## Protein abundance in the zebrafish heart atrium (rows 1–197 of 5320)

Whole atria were dissected from adult zebrafish and pooled from ten fish per sample. The zebrafish heart has a single atrium and a single ventricle. Proteins were extracted with a detergent buffer, digested, fractionated at high pH and measured by label-free mass spectrometry to profile the chamber's protein content.

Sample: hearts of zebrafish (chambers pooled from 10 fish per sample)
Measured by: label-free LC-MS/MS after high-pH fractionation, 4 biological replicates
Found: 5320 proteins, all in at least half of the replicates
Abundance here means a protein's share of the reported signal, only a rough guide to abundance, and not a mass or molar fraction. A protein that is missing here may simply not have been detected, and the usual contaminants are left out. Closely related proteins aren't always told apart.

myh6 (myosin, heavy polypeptide 6, cardiac muscle, alpha) [ENSDARP00000108536] — 11%
acta1b (actin, alpha 1b, skeletal muscle) [ENSDARP00000058628] — 3.4%
HBZ (hemoglobin alpha adult-1) [ENSDARP00000100779] — 3.2%
mb (Myoglobin) [Q6VN46] — 2.6%
ba1 (Hemoglobin subunit beta-1) [Q90486] — 2.1%
atp5b (ATP synthase, H+ transporting, mitochondrial F1 complex, beta polypeptide) [ENSDARP00000060309] — 1.8%
gapdh (Glyceraldehyde-3-phosphate dehydrogenase) [Q5XJ10] — 1.7%
atp5a1 (ATP synthase, H+ transporting, mitochondrial F1 complex, alpha subunit 1, cardiac muscle) [ENSDARP00000027947] — 1.7%
cmlc1 (cardiac myosin light chain-1) [ENSDARP00000048394] — 1.7%
tpm4a (tropomyosin 4a) [ENSDARP00000034733] — 1.5%
apoa1b (apolipoprotein A-Ib) [ENSDARP00000112199] — 1.5%
myl7 (myosin, light polypeptide 7, regulatory) [ENSDARP00000040012] — 1.4%
ttn.1 (titin b) [ENSDARP00000019957] — 1.2%
slc25a5 (solute carrier family 25 alpha, member 5) [ENSDARP00000096504] — 1%
mdh2 (malate dehydrogenase 2, NAD (mitochondrial)) [ENSDARP00000063661] — 0.95%
tfa (transferrin-a) [ENSDARP00000025702] — 0.81%
aldoaa (aldolase a, fructose-bisphosphate, a) [ENSDARP00000018850] — 0.73%
idh2 (isocitrate dehydrogenase 2 (NADP+), mitochondrial) [ENSDARP00000027389] — 0.71%
aco2 (aconitase 2, mitochondrial) [ENSDARP00000123883] — 0.71%
actn2b (actinin, alpha 2) [ENSDARP00000115698] — 0.7%
apoa2 (apolipoprotein A-II) [ENSDARP00000120304] — 0.67%
ttn.2 (titin a) [ENSDARP00000099532] — 0.65%
spna2 (spectrin alpha 2) [ENSDARP00000093027] — 0.61%
ldhba (L-lactate dehydrogenase B-A chain) [Q9PVK4] — 0.58%
hbaa2 [ENSDARP00000092484] — 0.57%
got2a (Aspartate aminotransferase, mitochondrial) [Q7SYK7] — 0.56%
ckma (creatine kinase, muscle a) [ENSDARP00000037871] — 0.54%
atp2a2a (ATPase, Ca++ transporting, cardiac muscle, slow twitch 2a) [ENSDARP00000113858] — 0.5%
apoa1a (Apolipoprotein A-Ia) [O42363] — 0.48%
atp5o (ATP synthase, H+ transporting, mitochondrial F1 complex, O subunit) [ENSDARP00000003389] — 0.46%
actba (Actin, cytoplasmic 1) [Q7ZVI7] — 0.43%
ldha (lactate dehydrogenase A4) [ENSDARP00000059885] — 0.43%
eno3 (enolase 3, (beta, muscle)) [ENSDARP00000120742] — 0.41%
tnnt2a (troponin T2a, cardiac) [ENSDARP00000124963] — 0.4%
ckbb (creatine kinase, brain b) [ENSDARP00000024900] — 0.4%
acadvl (acyl-Coenzyme A dehydrogenase, very long chain) [ENSDARP00000112163] — 0.39%
pygmb (phosphorylase, glycogen (muscle) b) [ENSDARP00000111947] — 0.37%
apobb.1 (apolipoprotein Bb) [ENSDARP00000119179] — 0.35%
ENSDARG00000076821 (myomesin 1) [ENSDARP00000081533] — 0.35%
hk1 (hexokinase 1) [ENSDARP00000057637] — 0.35%
hbba2 [ENSDARP00000053076] — 0.34%
nnt (nicotinamide nucleotide transhydrogenase) [ENSDARP00000032730] — 0.33%
pgk1 (phosphoglycerate kinase 1) [ENSDARP00000070807] — 0.33%
acat1 (acetyl-Coenzyme A acetyltransferase 1 (acetoacetyl Coenzyme A thiolase)) [ENSDARP00000067447] — 0.31%
desma (desmin a) [ENSDARP00000075994] — 0.31%
hadhab (hydroxyacyl-Coenzyme A dehydrogenase/3-ketoacyl-Coenzyme A thiolase/enoyl-Coenzyme A hydratase, alpha subunit b) [ENSDARP00000070488] — 0.3%
nppa (natriuretic peptide precursor A) [ENSDARP00000108691] — 0.3%
mdh1aa (malate dehydrogenase 1Aa, NAD (soluble)) [ENSDARP00000023121] — 0.3%
pkma (pyruvate kinase, muscle, a) [ENSDARP00000110339] — 0.3%
atp1a1a.2 (ATPase, Na+/K+ transporting, alpha 1a polypeptide, tandem duplicate 1) [ENSDARP00000075490] — 0.3%
CR354435.5 [ENSDARP00000126712] — 0.27%
hpx (Hemopexin) [Q6PHG2] — 0.27%
vdac2 (voltage-dependent anion channel 2) [ENSDARP00000014456] — 0.27%
eef1a (Elongation factor 1-alpha) [Q92005] — 0.26%
eno1a (enolase 1a, (alpha)) [ENSDARP00000003738] — 0.26%
vmhcl (ventricular myosin heavy chain-like) [ENSDARP00000073415] — 0.25%
glud1b (glutamate dehydrogenase 1b) [ENSDARP00000091816] — 0.25%
myhc4 (myosin heavy chain 4) [ENSDARP00000051361] — 0.25%
hspa8 (heat shock protein 8) [ENSDARP00000090766] — 0.25%
uqcrc2b (ubiquinol-cytochrome c reductase core protein IIb) [ENSDARP00000005930] — 0.24%
tnnc1b (troponin C type 1b (slow)) [ENSDARP00000054663] — 0.23%
HADHB (hydroxyacyl-Coenzyme A dehydrogenase/3-ketoacyl-Coenzyme A thiolase/enoyl-Coenzyme A hydratase (trifunctional protein), beta subunit) [ENSDARP00000074190] — 0.23%
cs (citrate synthase) [ENSDARP00000094021] — 0.23%
tpi1b (triosephosphate isomerase 1b) [ENSDARP00000060055] — 0.23%
srl (sarcalumenin) [ENSDARP00000110546] — 0.22%
atp5f1 (ATP synthase, H+ transporting, mitochondrial F0 complex, subunit b, isoform 1) [ENSDARP00000122284] — 0.22%
sptb (spectrin, beta, erythrocytic) [ENSDARP00000113965] — 0.22%
ndufs1 (NADH dehydrogenase (ubiquinone) Fe-S protein 1) [ENSDARP00000028571] — 0.22%
ahnak (AHNAK nucleoprotein) [ENSDARP00000082917] — 0.22%
mybphb (myosin binding protein Hb) [ENSDARP00000110377] — 0.22%
immt (inner membrane protein, mitochondrial (mitofilin)) [ENSDARP00000074570] — 0.22%
myhb (myosin, heavy chain b) [ENSDARP00000011269] — 0.22%
hspb1 (heat shock protein, alpha-crystallin-related, 1) [ENSDARP00000060161] — 0.22%
atp5h (ATP synthase, H+ transporting, mitochondrial F0 complex, subunit d) [ENSDARP00000038799] — 0.22%
vdac3 (voltage-dependent anion channel 3) [ENSDARP00000121437] — 0.21%
aldoab (aldolase a, fructose-bisphosphate, b) [ENSDARP00000042199] — 0.21%
nnt2 [ENSDARP00000114052] — 0.21%
hadhaa (hydroxyacyl-Coenzyme A dehydrogenase/3-ketoacyl-Coenzyme A thiolase/enoyl-Coenzyme A hydratase, alpha subunit a) [ENSDARP00000074186] — 0.2%
aldh2.2 (aldehyde dehydrogenase 2, tandem duplicate 2) [ENSDARP00000088020] — 0.2%
aldh6a1 (aldehyde dehydrogenase 6 family, member A1) [ENSDARP00000070002] — 0.2%
cahz (Carbonic anhydrase) [Q92051] — 0.2%
fh (fumarate hydratase) [ENSDARP00000097494] — 0.2%
dldh (dihydrolipoamide dehydrogenase) [ENSDARP00000017217] — 0.2%
atp5c1 (ATP synthase, H+ transporting, mitochondrial F1 complex, gamma polypeptide 1) [ENSDARP00000066929] — 0.2%
hspd1 (heat shock 60kD protein 1 (chaperonin)) [ENSDARP00000073057] — 0.19%
pdhb (pyruvate dehydrogenase (lipoamide) beta) [ENSDARP00000002122] — 0.19%
c3a.2 (complement component c3b) [ENSDARP00000108724] — 0.19%
got1 (glutamic-oxaloacetic transaminase 1, soluble) [ENSDARP00000057089] — 0.19%
HIST4H4 [ENSDARP00000129044] — 0.19%
uqcrc1 (ubiquinol-cytochrome c reductase core protein I) [ENSDARP00000108798] — 0.19%
tnni1b (troponin I, skeletal, slow b) [ENSDARP00000124278] — 0.18%
ogdha (oxoglutarate (alpha-ketoglutarate) dehydrogenase a (lipoamide)) [ENSDARP00000009474] — 0.18%
cox5b2 (cytochrome c oxidase subunit Vb 2) [ENSDARP00000105206] — 0.18%
cox4i1l (Uncharacterized protein) [ENSDARP00000096468] — 0.18%
hbaa1 (Hemoglobin subunit alpha) [Q90487] — 0.18%
acaa2 (acetyl-CoA acyltransferase 2) [ENSDARP00000056766] — 0.18%
mybpc3 (myosin binding protein C, cardiac) [ENSDARP00000120798] — 0.18%
c3a.1 (complement component c3a) [ENSDARP00000052687] — 0.18%
got2b (glutamic-oxaloacetic transaminase 2b, mitochondrial (aspartate aminotransferase 2)) [ENSDARP00000024560] — 0.17%
gstm.1 (glutathione S-transferase M) [ENSDARP00000049792] — 0.17%
apoa4b.1 (apolipoprotein A-IV) [ENSDARP00000111399] — 0.17%
etfa (electron-transfer-flavoprotein, alpha polypeptide) [ENSDARP00000064522] — 0.16%
gpia (glucose phosphate isomerase a) [ENSDARP00000009909] — 0.16%
slc25a12 (solute carrier family 25 (mitochondrial carrier, Aralar), member 12) [ENSDARP00000104823] — 0.16%
tubb4b (tubulin, beta 4B class IVb) [ENSDARP00000041278] — 0.15%
cyc (Cytochrome c) [Q6IQM2] — 0.15%
eef2b (eukaryotic translation elongation factor 2b) [ENSDARP00000024752] — 0.15%
ywhae1 (tyrosine 3-monooxygenase/tryptophan 5-monooxygenase activation protein, epsilon polypeptide 1) [ENSDARP00000032575] — 0.15%
gsna (gelsolin a) [ENSDARP00000026895] — 0.15%
icn (ictacalcin) [ENSDARP00000020595] — 0.14%
aldocb (Fructose-bisphosphate aldolase C-B) [Q8JH70] — 0.14%
tuba1b (tubulin, alpha 1b) [ENSDARP00000105094] — 0.14%
hadh (hydroxyacyl-Coenzyme A dehydrogenase) [ENSDARP00000050602] — 0.14%
tmsb4x (thymosin, beta 4 x) [ENSDARP00000095248] — 0.14%
pcca (propionyl-Coenzyme A carboxylase, alpha polypeptide) [ENSDARP00000117212] — 0.14%
prdx2 (peroxiredoxin 2) [ENSDARP00000040396] — 0.14%
serpina1 (serine (or cysteine) proteinase inhibitor, clade A (alpha-1 antiproteinase, antitrypsin), member 1) [ENSDARP00000128898] — 0.14%
hspa9 (heat shock protein 9) [ENSDARP00000003744] — 0.14%
myom2a (Uncharacterized protein) [ENSDARP00000081539] — 0.14%
uqcrc2a (ubiquinol-cytochrome c reductase core protein IIa) [ENSDARP00000015132] — 0.14%
slc8a1a (solute carrier family 8 (sodium/calcium exchanger), member 1a) [ENSDARP00000046799] — 0.13%
krt94 [ENSDARP00000034077] — 0.13%
apoc1 (apolipoprotein C-I like) [ENSDARP00000121190] — 0.13%
ywhaba (14-3-3 protein beta/alpha-A) [Q5PRD0] — 0.13%
msna (Moesin a) [Q66I42] — 0.13%
aifm1 (apoptosis-inducing factor, mitochondrion-associated 1) [ENSDARP00000120028] — 0.13%
flnca (filamin C, gamma a (actin binding protein 280)) [ENSDARP00000046217] — 0.13%
dlat (dihydrolipoamide S-acetyltransferase (E2 component of pyruvate dehydrogenase complex)) [ENSDARP00000023098] — 0.13%
calm1a (Calmodulin) [Q6PI52] — 0.12%
slc4a1a (solute carrier family 4, anion exchanger, member 1a) [ENSDARP00000110238] — 0.12%
myh7bb (myosin, heavy chain 7B, cardiac muscle, beta b) [ENSDARP00000114580] — 0.12%
ckmt2a (creatine kinase, mitochondrial 2a (sarcomeric)) [ENSDARP00000092223] — 0.12%
sucla2 (succinate-CoA ligase, ADP-forming, beta subunit) [ENSDARP00000021652] — 0.12%
pdha1a (pyruvate dehydrogenase (lipoamide) alpha 1a) [ENSDARP00000024338] — 0.12%
cox6c (cytochrome c oxidase subunit VIc) [ENSDARP00000056318] — 0.12%
anxa2a (annexin A2a) [ENSDARP00000011243] — 0.12%
uqcrb (ubiquinol-cytochrome c reductase binding protein) [ENSDARP00000126028] — 0.12%
fb78f10 (ubiquinol-cytochrome c reductase, Rieske iron-sulfur polypeptide 1) [ENSDARP00000099928] — 0.12%
LOC567740 (Uncharacterized protein) [ENSDARP00000122502] — 0.12%
gstk1 (glutathione S-transferase kappa 1) [ENSDARP00000035103] — 0.11%
nme2b.1 (NME/NM23 nucleoside diphosphate kinase 2b, tandem duplicate 2) [ENSDARP00000101082] — 0.11%
flna (filamin A, alpha (actin binding protein 280)) [ENSDARP00000067933] — 0.11%
ppiab (peptidylprolyl isomerase Ab (cyclophilin A)) [ENSDARP00000061957] — 0.11%
lmnb2 (lamin B2) [ENSDARP00000004139] — 0.11%
eci1 (enoyl-CoA delta isomerase 1) [ENSDARP00000002223] — 0.11%
tpma (alpha-tropomyosin) [ENSDARP00000039656] — 0.11%
etfb (electron-transfer-flavoprotein, beta polypeptide) [ENSDARP00000017410] — 0.11%
cox5ab (cytochrome c oxidase subunit Vab) [ENSDARP00000027159] — 0.11%
ak1 (adenylate kinase 1) [ENSDARP00000013777] — 0.11%
pccb (propionyl Coenzyme A carboxylase, beta polypeptide) [ENSDARP00000090113] — 0.11%
ckmt2b (creatine kinase, mitochondrial 2b (sarcomeric)) [ENSDARP00000058402] — 0.11%
pgam2 (phosphoglycerate mutase 2 (muscle)) [ENSDARP00000074719] — 0.1%
cpt2 (Carnitine O-palmitoyltransferase 2, mitochondrial) [Q5U3U3] — 0.1%
tnnc1a (troponin C type 1a (slow)) [ENSDARP00000025541] — 0.1%
hsd17b10 (hydroxysteroid (17-beta) dehydrogenase 10) [ENSDARP00000017597] — 0.1%
gapdhs (glyceraldehyde-3-phosphate dehydrogenase, spermatogenic) [ENSDARP00000058383] — 0.1%
cp (ceruloplasmin) [ENSDARP00000015293] — 0.1%
a2ml (alpha-2-macroglobulin-like) [ENSDARP00000073195] — 0.1%
acsl1b (acyl-CoA synthetase long-chain family member 1b) [ENSDARP00000109890] — 0.1%
slc25a11 (solute carrier family 25 (mitochondrial carrier) [ENSDARP00000051848] — 0.098%
echs1 (enoyl Coenzyme A hydratase, short chain, 1, mitochondrial) [ENSDARP00000001565] — 0.097%
slc25a3b (solute carrier family 25 (mitochondrial carrier) [ENSDARP00000033622] — 0.097%
sdha (Succinate dehydrogenase [ubiquinone] flavoprotein subunit, mitochondrial) [Q7ZVF3] — 0.096%
cyc1 (cytochrome c-1) [ENSDARP00000055503] — 0.096%
gstr [ENSDARP00000062517] — 0.095%
hsp90a.1 (Heat shock protein HSP 90-alpha 1) [Q90474] — 0.094%
tufm (Tu translation elongation factor, mitochondrial) [ENSDARP00000060204] — 0.092%
atp5l (ATP synthase, H+ transporting, mitochondrial F0 complex, subunit g) [ENSDARP00000007716] — 0.092%
acadm (acyl-Coenzyme A dehydrogenase, C-4 to C-12 straight chain) [ENSDARP00000117024] — 0.091%
rps27a (ribosomal protein S27a) [ENSDARP00000128775] — 0.091%
cox5aa (cytochrome c oxidase subunit Vaa) [ENSDARP00000123538] — 0.089%
ECI2 (enoyl-CoA delta isomerase 2) [ENSDARP00000126346] — 0.089%
pvalb2 (Parvalbumin-2) [Q9I8V0] — 0.088%
pfkpa (phosphofructokinase, platelet a) [ENSDARP00000029635] — 0.088%
pgm1 (phosphoglucomutase 1) [ENSDARP00000006510] — 0.087%
apobb.2 (apolipoprotein B, like) [ENSDARP00000120745] — 0.085%
vcla (vinculin a) [ENSDARP00000105799] — 0.084%
atp5ib (ATP synthase, H+ transporting, mitochondrial F0 complex, subunit e, duplicate b) [ENSDARP00000090664] — 0.084%
hspe1 (heat shock 10 protein 1 (chaperonin 10)) [ENSDARP00000118521] — 0.083%
gstp1 (glutathione S-transferase pi 1) [ENSDARP00000004830] — 0.082%
hibadhb (3-hydroxyisobutyrate dehydrogenase b) [ENSDARP00000003030] — 0.082%
cltca (clathrin, heavy polypeptide a (Hc)) [ENSDARP00000063848] — 0.082%
fga (fibrinogen alpha chain) [ENSDARP00000029074] — 0.081%
nme3 (non-metastatic cells 3, protein expressed in) [ENSDARP00000120247] — 0.081%
fabp3 (fatty acid binding protein 3, muscle and heart) [ENSDARP00000039143] — 0.081%
hspa5 (heat shock protein 5) [ENSDARP00000017456] — 0.08%
aldh4a1 (aldehyde dehydrogenase 4 family, member A1) [ENSDARP00000055709] — 0.08%
LOC553451 [ENSDARP00000089263] — 0.08%
ivd (isovaleryl Coenzyme A dehydrogenase) [ENSDARP00000112435] — 0.08%
dlst (dihydrolipoamide S-succinyltransferase) [ENSDARP00000006973] — 0.08%
gnao1a (guanine nucleotide binding protein (G protein), alpha activating activity polypeptide O, a) [ENSDARP00000111380] — 0.079%
ndufa9a (NADH dehydrogenase (ubiquinone) 1 alpha subcomplex, 9) [ENSDARP00000007735] — 0.078%
prdx3 (peroxiredoxin 3) [ENSDARP00000041699] — 0.078%
myh10 (myosin, heavy chain 10, non-muscle) [ENSDARP00000125918] — 0.078%
si:ch211-103n10.5 [ENSDARP00000072101] — 0.077%
sod2 (superoxide dismutase 2, mitochondrial) [ENSDARP00000062555] — 0.076%
gpib (glucose phosphate isomerase b) [ENSDARP00000014578] — 0.075%

The top of the list is led by the atrial myosin heavy chain myh6, and the natriuretic peptide precursor nppa also ranks high, fitting atrial myocardium. Mitochondrial ATP synthase subunits and enzymes of the citric acid cycle and fatty acid oxidation are prominent, as expected for a working muscle. Hemoglobins, apolipoproteins and transferrin come from blood held in the chamber.